== Lipids in fasting human blood plasma before a control fat meal ==

Healthy adult volunteers gave blood plasma before eating a test meal made with a control fat, a blend of corn, safflower, sunflower and olive oils. The samples come from a crossover study that compared this meal with one rich in gamma-linolenic acid, an omega-6 fatty acid (18:3n6). Lipids were extracted with methanol and MTBE and measured by reversed-phase liquid chromatography and QTOF mass spectrometry in positive ion mode. Lipids are named by class and total fatty acyl carbons and double bonds.

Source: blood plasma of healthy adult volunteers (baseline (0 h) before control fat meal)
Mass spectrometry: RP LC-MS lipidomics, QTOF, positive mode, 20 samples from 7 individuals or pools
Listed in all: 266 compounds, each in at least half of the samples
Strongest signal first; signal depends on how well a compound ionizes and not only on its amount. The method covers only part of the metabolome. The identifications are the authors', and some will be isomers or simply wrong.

rank	metabolite	seen in
1	CE 18:2	20/20
2	PC 34:2	20/20
3	TG 52:2	20/20
4	PC 36:2	20/20
5	PC 36:4	20/20
6	PC 34:1	20/20
7	CE 16:0	20/20
8	TG 52:3	20/20
9	PC 36:3	20/20
10	PC 38:4	20/20
11	CE 20:4	20/20
12	TG 52:4	20/20
13	TG 50:2	20/20
14	PC 38:6	20/20
15	TG 54:3	20/20
16	TG 50:1	20/20
17	SM 34:1;O2	20/20
18	TG 54:4	20/20
19	PC 38:5	20/20
20	LPC 16:0	20/20
21	TG 54:5	20/20
22	CE 18:1	20/20
23	TG 50:3	20/20
24	PC 38:3	20/20
25	PC 36:1	20/20
26	TG 48:1	20/20
27	LPC 18:2	20/20
28	PC 32:1	20/20
29	PC 40:6	20/20
30	SM 42:2;O2	20/20
31	LPC 18:0	20/20
32	TG 54:2	20/20
33	PC O-38:5	20/20
34	PC 36:5	20/20
35	TG 52:1	20/20
36	SM 36:2;O2	20/20
37	SM 40:1;O2	20/20
38	PC 34:3	20/20
39	TG 54:6	20/20
40	PC P-36:4 or PC O-36:5	20/20
41	PC 35:2	20/20
42	PC 32:0	20/20
43	SM 40:2;O2	20/20
44	SM 42:3;O2	20/20
45	SM 36:1;O2	20/20
46	TG 48:2	20/20
47	LPC 18:1	20/20
48	TG 56:5	20/20
49	PC 40:5	20/20
50	TG 51:2	20/20
51	TG 56:7	20/20
52	CE 18:3	20/20
53	TG 48:0	20/20
54	TG 52:5	20/20
55	CE 22:6	20/20
56	SM 38:1;O2	20/20
57	PC O-38:4	20/20
58	PC 40:7	20/20
59	SM 34:2;O2	20/20
60	PC P-34:2 or PC O-34:3	20/20
61	SM 42:1;O2	20/20
62	CE 20:5	20/20
63	SM 32:1;O2	20/20
64	TG 46:0	20/20
65	Cholesterol	20/20
66	TG 51:3	20/20
67	TG 50:4	20/20
68	CE 20:3	20/20
69	SM 41:1;O2	20/20
70	TG 53:3	20/20
71	PC 33:2	20/20
72	TG 56:6	20/20
73	SM 41:2;O2	20/20
74	DG 36:3	20/20
75	Cer 42:1;O2	20/20
76	TG 53:2	20/20
77	DG 36:2	20/20
78	TG 56:8	20/20
79	CE 16:1	20/20
80	PC 33:1	20/20
81	SM 38:2;O2	20/20
82	PC O-38:6 or PC P-38:5	20/20
83	LPC 20:4	20/20
84	PC O-34:2	20/20
85	PC 30:0	20/20
86	PC 37:4	20/20
87	PC 32:2	20/20
88	TG 49:1	20/20
89	SM 34:0	20/20
90	SM 33:1;O2	20/20
91	PC 35:1	20/20
92	TG 48:3	20/20
93	TG 53:4	20/20
94	TG 46:1	20/20
95	PC 34:0	20/20
96	PC 40:4	20/20
97	SM 39:1;O2	20/20
98	Cer 42:2;O2	20/20
99	TG 56:4	20/20
100	LPE 22:3	20/20
101	TG 50:0	20/20
102	TG 49:2	20/20
103	TG 51:1	20/20
104	TG 54:7	20/20
105	PC O-32:0	20/20
106	PC 38:2	20/20
107	PC 35:3	20/20
108	TG 54:1	20/20
109	DG 34:1	20/20
110	PC P-40:4 or PC O-40:5	20/20
111	PE P-38:4 or PE O-38:5	20/20
112	PC 35:4	20/20
113	PC O-36:3	20/20
114	Cer 40:1;O2	20/20
115	PC O-38:7 or PC P-38:6	20/20
116	Cer 41:1;O2	20/20
117	PC O-40:7	20/20
118	TG 52:0	20/20
119	PE 38:4	20/20
120	TG 56:3	20/20
121	PC O-36:2	20/20
122	TG 51:4	20/20
123	TG 44:0	20/20
124	DG 36:4	20/20
125	CE 22:2	20/20
126	PC 34:4	20/20
127	TG 49:0	20/20
128	LPC 20:3	20/20
129	TG 58:8	20/20
130	PE P-36:4 or PE O-36:5	20/20
131	PC O-44:5 or PC P-44:4	20/20
132	DG 34:2	20/20
133	TG 46:2	20/20
134	DG 32:0	20/20
135	TG 58:9	20/20
136	PC 37:2	20/20
137	CE 18:0	20/20
138	PC P-42:4 or PC O-42:5	20/20
139	PC 31:0	20/20
140	PC P-40:3 or PC O-40:4	20/20
141	PC O-40:6 or PC P-40:5	20/20
142	PC 37:5	20/20
143	DG 34:0	20/20
144	SM 43:2;O2	20/20
145	LPC 16:1	20/20
146	HexCer 42:1;O2	20/20
147	TG 54:0	20/20
148	PE O-38:6	20/20
149	PC 40:8	20/20
150	TG 58:6	20/20
151	TG 52:6	20/20
152	PE 38:6	20/20
153	PC O-42:6 or PC P-42:5	20/20
154	PC O-40:7 or PC P-40:6	20/20
155	TG 50:5	20/20
156	TG 49:3	20/20
157	SM 36:0;O2	20/20
158	TG 58:0	20/20
159	HexCer 40:1;O2	20/20
160	PE 36:4	20/20
161	Cer 34:1;O2	20/20
162	Hex2Cer 34:1;O2	20/20
163	PC 37:6	20/20
164	TG 56:2	20/20
165	SM 32:2;O2	20/20
166	DG 38:5	20/20
167	PE 34:2	20/20
168	TG 42:0	20/20
169	DG 36:0	20/20
170	TG 53:0	20/20
171	TG 44:1	20/20
172	HexCer 42:2;O2	20/20
173	PC 36:6	20/20
174	PC O-36:6	20/20
175	TG 56:0	20/20
176	PE O-36:3	20/20
177	TG 53:1	20/20
178	DG 36:1	20/20
179	TG 58:1	20/20
180	LPC 15:0	20/20
181	TG 48:4	20/20
182	TG 58:10	20/20
183	TG 55:3	20/20
184	PC 38:1	20/20
185	DG 32:1	20/20
186	CAR 10:0	20/20
187	DG 38:6	20/20
188	PC O-34:0	20/20
189	PC 39:4	20/20
190	PC 38:7	20/20
191	TG 56:1	20/20
192	TG 40:0	20/20
193	PC 33:0	20/20
194	Cer 38:1;O2	20/20
195	CAR 18:1	20/20
196	PE 36:2	20/20
197	TG 56:9	20/20
198	SM 30:1;O2	20/20
199	SM 40:0;O2	20/20
200	TG 46:3	20/20
201	TG 60:1	20/20
202	TG 60:2	20/20
203	TG 58:2	20/20
204	LPE 18:2	20/20
205	TG 57:1	20/20
206	Cer 36:1;O2	20/20
207	PC 42:10	20/20
208	LPE 20:4	20/20
209	PC 28:0	20/20
210	SM 32:0;O2	20/20
211	PE O-40:6 or PE P-40:5	20/20
212	PC O-42:3 or PC P-42:2	20/20
213	LPC 22:5	20/20
214	TG 55:1	20/20
215	TG 44:2	20/20
216	PE O-40:5 or PE P-40:4	20/20
217	CAR 14:1	20/20
218	CAR 12:0	20/20
219	LPC 20:5	20/20
220	PC 31:1	20/20
221	CAR 18:2	20/20
222	CE 20:2	20/20
223	LPE 18:0	20/20
224	SM 43:1;O2	20/20
225	TG 55:2	20/20
226	LPC 18:3	20/20
227	TG 58:3	20/20
228	CAR 12:1	20/20
229	PE 36:1	20/20
230	CAR 14:2	20/20
231	CE 14:0	20/20
232	CAR 18:0	20/20
233	SM 36:3;O2	20/20
234	TG 62:2	20/20
235	TG 62:1	20/20
236	DG 34:3	20/20
237	PE O-34:2 or PE P-34:1	20/20
238	TG 42:1	20/20
239	TG 59:2	20/20
240	PE O-36:2 or PE P-36:1	20/20
241	TG 60:3	20/20
242	TG 51:5	20/20
243	TG 57:2	20/20
244	LPE 22:6	20/20
245	TG 58:4	20/20
246	DG 36:5	20/20
247	TG 64:2	20/20
248	TG 54:8	20/20
249	TG 50:6	20/20
250	TG 62:3	20/20
251	TG 58:5	20/20
252	LPC 14:0	20/20
253	TG 46:4	19/20
254	TG 48:5	20/20
255	TG 40:1	20/20
256	TG 56:10	20/20
257	TG 60:4	20/20
258	TG 60:6	20/20
259	TG 42:2	20/20
260	TG 64:3	20/20
261	TG 59:3	19/20
262	TG 48:6	16/20
263	TG 60:5	18/20
264	TG 62:4	12/20
265	TG 54:9	10/20
266	TG 42:3	10/20

Cholesteryl linoleate (CE 18:2), the phosphatidylcholines PC 34:2 and PC 36:2, and the triglyceride TG 52:2 lead the list. This matches the known composition of human plasma lipoproteins, where linoleate is the most common fatty acid in cholesteryl esters and a major one in phospholipids. Free cholesterol ranks low, most likely because it ionizes poorly as the water-loss ion in positive electrospray.